## Mus musculus Mrm1, rRNA methyltransferase 1, mitochondrial

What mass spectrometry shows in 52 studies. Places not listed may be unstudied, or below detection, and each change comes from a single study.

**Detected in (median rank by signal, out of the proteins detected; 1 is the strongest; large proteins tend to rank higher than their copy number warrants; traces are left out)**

- T-cell blasts | #1500 of 4100 (1 study)
- gastruloids | #1700 of 5000 (1 study)
- immortalized bone marrow-derived macrophages | #2300 of 5100 (1 study)
- cardiomyocytes | #2500 of 5800 (2 studies, 2300 to 2700)
- primary neurons | #3500 of 9200 (1 study)
- right ventricle | #2600 of 4900 (3 studies, 1900 to 3200)
- CD4+ T cells | #3000 of 6100 (5 studies, 680 to 4500)
- Neuro-2a cells | #3300 of 7200 (2 studies, 3000 to 3600)
- mini-oocytes | #3000 of 6000 (1 study)
- left atrium | #2900 of 5300 (2 studies, 2000 to 3800)
- induced regulatory T cells | #2500 of 3800 (1 study)
- heart | #3000 of 4900 (7 studies, 450 to 4200)
- left ventricle | #3100 of 4900 (4 studies, 2400 to 3400)
- peritoneal mast cells | #3100 of 4700 (1 study)
- intestinal organoids | #3500 of 5300 (2 studies, 3000 to 4000)
- hepatoma cells | #4500 of 8600 (1 study)
- kidney tubules | #4100 of 6600 (1 study)
- pluripotent stem cells | #4500 of 7000 (1 study)
- hematopoietic progenitor cells | #4600 of 6600 (1 study)
- brain | #5600 of 9700 (2 studies)
- pancreatic islets | #5400 of 8500 (2 studies, 4900 to 5800)
- testis | #5500 of 8600 (1 study)
- spinal cord macrophages | #5700 of 8400 (1 study)

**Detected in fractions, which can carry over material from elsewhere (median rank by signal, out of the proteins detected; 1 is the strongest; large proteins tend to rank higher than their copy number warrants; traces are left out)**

- heart, mitochondria | #630 of 3000 (1 study)

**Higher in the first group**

- MYCi361 vs untreated, both activated — primary B cells from mouse lymph nodes — 1.8x (n=3)
- 4 weeks vs 1 week of age — brain of C57BL/6J mice — 3.1x (n=9)
- CD3/CD28 activation for 24 h vs non-stimulated, empty vector — primary CD4+ T cells from mice transduced with an empty vector — 1.7x (n=4)
- 48 h of epiblast-like cell induction vs untreated — mouse embryonic stem cells (E14TG2a) differentiated towards epiblast-like cells — 1.8x (n=4)
- Lrrc58 siRNA B vs scramble siRNA — primary hepatocytes isolated from mouse liver, cultured — 1.4x (n=5)
- zygotene vs leptotene spermatocytes — sorted male germ cells from mouse testis — 3.2x (n=3)

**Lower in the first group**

- Myc knockout vs control — splenic follicular B cells from mice, sorted and activated in culture with anti-IgM and IL-4 for 24 h — 1.7x (n=3)
- activated vs naive — primary B cells from mouse lymph nodes — 2.2x (n=3)
- LPS and IL-4 (24 h) vs naive — CD19+ B cells sorted from lymph nodes of adult C57BL/6 mice — 1.6x (n=3)
- anti-CD40 (40 h) vs naive — B cells purified from lymph nodes of adult C57BL/6 mice — 2.2x (n=3)
- anti-IgM (40 h) vs naive — B cells purified from lymph nodes of adult C57BL/6 mice — 2x (n=3)
- anti-IgM + anti-CD40 (40 h) vs naive — B cells purified from lymph nodes of adult C57BL/6 mice — 1.8x (n=3)
- anti-IgM + anti-CD40 + IL-4 (40 h) vs naive — B cells purified from lymph nodes of adult C57BL/6 mice — 1.7x (n=3)
- anti-IgM + IL-4 (40 h) vs naive — B cells purified from lymph nodes of adult C57BL/6 mice — 1.6x (n=3)
- Compound 27 Elovl1 inhibitor (7 days) vs vehicle — membrane fraction of bone marrow cells from INR leukemic mice co-cultured with bone marrow endothelial cells — 1.5x (n=3)
- germline Ucp1 knockout vs wild type — brown adipose tissue of adult mice — 1.4x (n=8)
- CD3/CD28 stimulation for 48 h vs not stimulated, Foxk1 knockout — CD8+ T cells from wild-type mice — quantified only in KO unstimulated (n=4)
- C. rodentium-attached vs non-attached cells, wild-type infection at 6 dpi — EpCAM+ colonic epithelial cells sorted from distal colon of C57BL/6 mice — 1.5x (n=3)
- Usp30 knockout vs wild type, IL-2 maintained — in vitro activated cytotoxic T lymphocytes from mouse, maintained in IL-2 — 3.8x (n=4)
- Usp30 knockout vs wild type, both restimulated with anti-CD3 for 4.5 h — in vitro activated cytotoxic T lymphocytes from mouse, maintained in IL-2 — 3.3x (n=4)
- Rbm20 P635L knock-in vs wild type — NP-40 soluble fraction of left ventricles of 14-17 week old mice — 1.4x (n=6)
- Rbm20 R636Q knock-in vs wild type — NP-40 soluble fraction of left ventricles of 14-17 week old mice — 1.4x (n=6)
- Pkp2 conditional knockout vs control — right ventricle of mice — 1.8x (n=5)
- early pachytene vs zygotene spermatocytes — sorted male germ cells from mouse testis — 4.9x (n=3)

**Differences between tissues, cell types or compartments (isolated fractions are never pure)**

- right atrium vs right ventricle — heart tissue of mice — 2.6x lower (n=3)